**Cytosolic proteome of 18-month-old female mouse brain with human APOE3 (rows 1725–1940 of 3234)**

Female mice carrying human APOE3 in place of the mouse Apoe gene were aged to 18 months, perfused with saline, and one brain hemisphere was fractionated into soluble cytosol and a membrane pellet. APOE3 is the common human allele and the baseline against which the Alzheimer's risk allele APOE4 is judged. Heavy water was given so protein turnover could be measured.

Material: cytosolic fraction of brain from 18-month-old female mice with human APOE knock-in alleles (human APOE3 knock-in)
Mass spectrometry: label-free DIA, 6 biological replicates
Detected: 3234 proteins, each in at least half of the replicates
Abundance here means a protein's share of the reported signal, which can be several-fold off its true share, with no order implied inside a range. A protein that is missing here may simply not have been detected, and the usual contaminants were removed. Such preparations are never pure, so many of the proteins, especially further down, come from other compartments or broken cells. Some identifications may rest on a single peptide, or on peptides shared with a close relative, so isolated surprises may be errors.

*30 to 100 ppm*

| Gene name | Accession | Usual location |
| --- | --- | --- |
| Aarsd1 | Q3THG9 | cytoplasm |
| Abce1 | P61222 | cytoplasm and mitochondrion |
| Abhd12 | Q99LR1 | endoplasmic reticulum and mitochondrion |
| Acaca | Q5SWU9 | cytoplasm and cytosol |
| Adam23 | Q9R1V7 | cell membrane and secreted |
| Ado | Q6PDY2 |  |
| Agfg2 | Q80WC7 |  |
| Aip | O08915 | cytoplasm |
| Akap12 | Q9WTQ5 | cytoplasm and cytoskeleton |
| Akt3 | Q9WUA6 | nucleus and cytoplasm |
| Aldh1a2 | Q62148 | cytoplasm |
| Anxa7 | Q07076 |  |
| Ap3m1 | Q9JKC8 | Golgi and cytoplasmic vesicle membrane |
| Apc | Q61315 | cell junction and adherens junction |
| Apmap | Q9D7N9 | membrane |
| Apod | P51910 | secreted |
| Arfgef2 | A2A5R2 | cytoplasm and membrane |
| Arfgef3 | Q3UGY8 | cytoplasmic vesicle and secretory vesicle |
| Arhgap32 | Q811P8 | postsynaptic density and cell projection |
| Arhgap35 | Q91YM2 | cytoplasm and cytoskeleton |
| Arhgef2 | Q60875 | cytoplasm and cytoskeleton |
| Arpin | Q9D0A3 | cell projection and lamellipodium |
| Atat1 | Q8K341 | cytoplasm and membrane |
| Ate1 | Q9Z2A5 | nucleus and cytoplasm |
| Atp2a1 | Q8R429 | endoplasmic reticulum and sarcoplasmic reticulum membrane |
| Atp5mg | Q9CPQ8 | mitochondrion |
| Bcas1 | Q80YN3 | cytoplasm |
| Braf | P28028 | nucleus and cytoplasm |
| Brsk1 | Q5RJI5 | cytoplasm and nucleus |
| Btbd17 | Q9DB72 | secreted |
| Btbd8 | D3YUB6 | cell projection and axon |
| Bzw1 | Q9CQC6 |  |
| Cacna2d1 | O08532 | membrane and cell membrane |
| Cadm2 | Q8BLQ9 | cell membrane and synapse |
| Carmil2 | Q3V3V9 | cytoplasm and cytoskeleton |
| Cask | O70589 | nucleus and cytoplasm |
| Ccdc136 | Q3TVA9 | cytoplasmic vesicle and secretory vesicle |
| Ccdc6 | D3YZP9 | cytoplasm and cytoskeleton |
| Cdc42bpa | Q3UU96 | cytoplasm and cell projection |
| Cfap418 | Q3UJP5 | cytoplasm and photoreceptor inner segment |
| Chchd2 | Q9D1L0 | nucleus and mitochondrion |
| Chkb | O55229 |  |
| Chl1 | P70232 | cell membrane and secreted |
| Clybl | Q8R4N0 | mitochondrion |
| Cnn3 | Q9DAW9 |  |
| Cnot1 | Q6ZQ08 | cytoplasm and p-body |
| Cope | O89079 | cytoplasm and Golgi |
| Cpne1 | Q8C166 | nucleus and cytoplasm |
| Cpsf6 | Q6NVF9 | nucleus and nucleoplasm |
| Csad | Q9DBE0 |  |
| Ctnnb1 | Q02248 | cytoplasm and nucleus |
| Ctps1 | P70698 | cytoplasm and cytosol |
| Cttnbp2 | B9EJA2 | cytoplasm and cell cortex |
| Cyc1 | Q9D0M3 | mitochondrion |
| Cyp46a1 | Q9WVK8 | endoplasmic reticulum and microsome membrane |
| Dazap1 | Q9JII5 | cytoplasm and nucleus |
| Dctn3 | Q9Z0Y1 | cytoplasm and cytoskeleton |
| Ddx19a | Q61655 | cytoplasm and nucleus |
| Denr | Q9CQJ6 | cytoplasm |
| Dgki | D3YWQ0 | cell projection and axon |
| Dgkq | Q6P5E8 | cytoplasm and cytosol |
| Dock4 | P59764 | cell membrane and cytoplasm |
| Dtna | Q9D2N4 | cytoplasm and synapse |
| Ecpas | Q6PDI5 | endoplasmic reticulum and endosome |
| Eif3g | Q9Z1D1 | cytoplasm and nucleus |
| Eif3m | Q99JX4 | cytoplasm |
| Eif6 | O55135 | cytoplasm and nucleus |
| Epg5 | Q80TA9 | cytoplasm and perinuclear region |
| Etnppl | Q8BWU8 | mitochondrion |
| Evl | P70429 | cytoplasm and cytoskeleton |
| Exoc2 | Q9D4H1 | midbody and midbody ring |
| Faah | O08914 | endoplasmic reticulum and Golgi |
| Fam169a | Q5XG69 | nucleus |
| Fbxo7 | Q3U7U3 | cytoplasm and nucleus |
| Fkbp3 | Q62446 | nucleus |
| Flnb | Q80X90 | cytoplasm and cell cortex |
| Fxyd6 | Q9D164 | cell membrane |
| G3bp2 | P97379 | cytoplasm and stress granule |
| Ggct | Q9D7X8 |  |
| Gipc1 | Q9Z0G0 | cytoplasm and membrane |
| Glb1 | P23780 | lysosome |
| Gorasp2 | Q99JX3 | Golgi and endoplasmic reticulum |
| Gpcpd1 | Q8C0L9 | cytoplasm and cytosol |
| Grm3 | Q9QYS2 | cell membrane |
| Grpel1 | Q99LP6 | mitochondrion |
| Hcfc1 | Q61191 | nucleus and cytoplasm |
| Hdac6 | Q9Z2V5 | cytoplasm and cytoskeleton |
| Hddc2 | Q3SXD3 |  |
| Hdlbp | Q8VDJ3 | cytoplasm and nucleus |
| Hnrnph2 | P70333 | nucleus and nucleoplasm |
| Hnrnpm | Q9D0E1 | nucleus |
| Hnrnpul2 | Q00PI9 | nucleus |
| Ilf3 | Q9Z1X4 | nucleus and nucleolus |
| Ipcef1 | Q5DU31 | cytoplasm and cell membrane |
| Itsn1 | Q9Z0R4 | endomembrane system and synapse |
| Kgd4 | Q9CQX8 | mitochondrion |
| Kifbp | Q6ZPU9 | cytoplasm and cytoskeleton |
| Kyat1 | Q8BTY1 | cytoplasm and cytosol |
| L1cam | P11627 | cell membrane and cell projection |
| Lhpp | Q9D7I5 | cytoplasm and nucleus |
| Lnpep | Q8C129 | cell membrane and endomembrane system |
| Lrpprc | Q6PB66 | mitochondrion and nucleus |
| Lrrc57 | Q9D1G5 | membrane |
| Macrod1 | Q922B1 | nucleus |
| Mag | P20917 | cell membrane and membrane raft |
| Map2k6 | P70236 | nucleus and cytoplasm |
| Mcrip1 | Q3UGS4 | nucleus and cytoplasm |
| Me2 | Q99KE1 | mitochondrion |
| Mlf2 | Q99KX1 | cytoplasm and nucleus |
| Mob4 | Q6PEB6 | cytoplasm and perinuclear region |
| Mpst | Q99J99 | cytoplasm and mitochondrion |
| Mtss1 | Q8R1S4 | cytoplasm and cytoskeleton |
| Mtss2 | Q6P9S0 | cytoplasm and cell projection |
| Myo6 | Q64331 | Golgi and nucleus |
| Ndufs1 | Q91VD9 | mitochondrion |
| Ndufs3 | Q9DCT2 | mitochondrion |
| Nfu1 | Q9QZ23 | mitochondrion and cytoplasm |
| Nhlrc2 | Q8BZW8 | cytoplasm and cytosol |
| Npepl1 | Q6NSR8 |  |
| Nptx1 | Q62443 | secreted and cytoplasmic vesicle |
| Nqo2 | Q9JI75 | cytoplasm |
| Nucb1 | Q02819 | Golgi and cytoplasm |
| Nudt10 | P0C027 | cytoplasm |
| Osbpl2 | Q8BX94 | cytoplasm and cytosol |
| Osbpl8 | B9EJ86 | endoplasmic reticulum and nucleus |
| P01864 | P01864 | secreted |
| Pank4 | Q80YV4 | cytoplasm |
| Pcyox1 | Q9CQF9 | lysosome |
| Pde10a | Q8CA95 | cytoplasm and cytosol |
| Pdhx | Q8BKZ9 | mitochondrion |
| Pdpk1 | Q9Z2A0 | cytoplasm and nucleus |
| Pfdn5 | Q9WU28 | nucleus |
| Phospho1 | Q8R2H9 | extracellular vesicle |
| Pi4ka | E9Q3L2 | cytoplasm and cell membrane |
| Pik3r4 | Q8VD65 | late endosome and cytoplasmic vesicle |
| Pitpnc1 | Q8K4R4 | cytoplasm and nucleus |
| Pitpnm1 | O35954 | cytoplasm and Golgi |
| Plaa | P27612 | nucleus and cytoplasm |
| Plcd1 | Q8R3B1 |  |
| Plcl2 | Q8K394 | cytoplasm |
| Plekhh1 | Q80TI1 |  |
| Plin3 | Q9DBG5 | lipid droplet and endosome membrane |
| Pmm1 | O35621 | cytoplasm |
| Ppm1b | P36993 | cytoplasm and cytosol |
| Prkar1a | Q9DBC7 | cell membrane |
| Prpf19 | Q99KP6 | nucleus and nucleoplasm |
| Prune2 | Q52KR3 | cytoplasm |
| Psmf1 | Q8BHL8 | cytoplasm and endoplasmic reticulum |
| Ptgr3 | Q8BGC4 | peroxisome |
| Ptprn2 | P80560 | cytoplasmic vesicle and secretory vesicle membrane |
| Qki | Q9QYS9 | cytoplasm and nucleus |
| Rab4a | P56371 | membrane and cytoplasm |
| Rabgap1 | A2AWA9 | cytoplasm and cytosol |
| Ralgapb | Q8BQZ4 |  |
| Rgs7 | O54829 | cytoplasm and cytosol |
| Rimoc1 | Q8BR90 | cytoplasm and cytosol |
| Rps11 | P62281 | cytoplasm and nucleus |
| Rps15 | P62843 | cytoplasm |
| Rps26 | P62855 | cytoplasm and cytosol |
| Rps5 | P97461 | cytoplasm and nucleus |
| Rps6ka2 | Q9WUT3 | nucleus and cytoplasm |
| Rps6ka5 | Q8C050 | nucleus |
| S100a13 | P97352 | cytoplasm and secreted |
| Samhd1 | Q60710 | nucleus and chromosome |
| Sarnp | Q9D1J3 | nucleus |
| Scrn2 | Q8VCA8 |  |
| Sgsm1 | Q8BPQ7 | Golgi and cytoplasm |
| Sh3gl3 | Q62421 | cytoplasm and early endosome membrane |
| Skic8 | Q9ERF3 | nucleus and cytoplasm |
| Slc12a2 | P55012 | basolateral cell membrane |
| Slc25a12 | Q8BH59 | mitochondrion |
| Slc25a5 | P51881 | mitochondrion and membrane |
| Slc38a3 | Q9DCP2 | cell membrane and basolateral cell membrane |
| Smad4 | P97471 | cytoplasm and nucleus |
| Snta1 | Q61234 | cell membrane and sarcolemma |
| Snx17 | Q8BVL3 | cytoplasm and early endosome |
| Snx5 | Q9D8U8 | endosome and early endosome |
| Spag9 | Q58A65 | cytoplasm and perinuclear region |
| Spart | Q8R1X6 | cytoplasm and midbody |
| Sptb | P15508 | cytoplasm and cytoskeleton |
| Srp14 | P16254 | cytoplasm |
| Srp68 | Q8BMA6 | cytoplasm and nucleus |
| Srsf3 | P84104 | nucleus and cytoplasm |
| Stard10 | Q9JMD3 | cell projection and cilium |
| Stk24 | Q99KH8 | cytoplasm and nucleus |
| Strn | O55106 | cytoplasm and membrane |
| Strn3 | Q9ERG2 | cytoplasm and membrane |
| Strn4 | P58404 | cytoplasm and membrane |
| Stx16 | Q8BVI5 | Golgi |
| Stx7 | O70439 | early endosome membrane |
| Syngap1 | F6SEU4 | membrane and synapse |
| Them6 | Q80ZW2 | secreted |
| Timm44 | O35857 | mitochondrion |
| Tmsb4x | P20065 | cytoplasm and cytoskeleton |
| Tnks1bp1 | P58871 | nucleus and cytoplasm |
| Tpmt | O55060 | cytoplasm |
| Trap1 | Q9CQN1 | mitochondrion |
| Tsfm | Q9CZR8 | mitochondrion |
| Tubg1 | P83887 | cytoplasm and cytoskeleton |
| Txn2 | P97493 | mitochondrion |
| Txndc12 | Q9CQU0 | endoplasmic reticulum |
| Ube3a | O08759 | cytoplasm and nucleus |
| Uchl5 | Q9WUP7 | cytoplasm and nucleus |
| Uggt1 | Q6P5E4 | endoplasmic reticulum |
| Umps | P13439 |  |
| Upf1 | Q9EPU0 | cytoplasm and p-body |
| Uprt | B1AVZ0 | cytoplasm and nucleus |
| Usp15 | Q8R5H1 | cytoplasm and nucleus |
| Usp8 | Q80U87 | cytoplasm and nucleus |
| Usp9y | F8VPU6 |  |
| Vipas39 | Q8BGQ1 | cytoplasm and cytoplasmic vesicle |
| Vps35l | Q8BWQ6 | membrane and endosome |
| Wdr44 | Q6NVE8 | cytoplasm and cytosol |
| Xpo5 | Q924C1 | nucleus and cytoplasm |
| Ythdf3 | Q8BYK6 | cytoplasm and cytosol |
| Zer1 | Q80ZJ6 |  |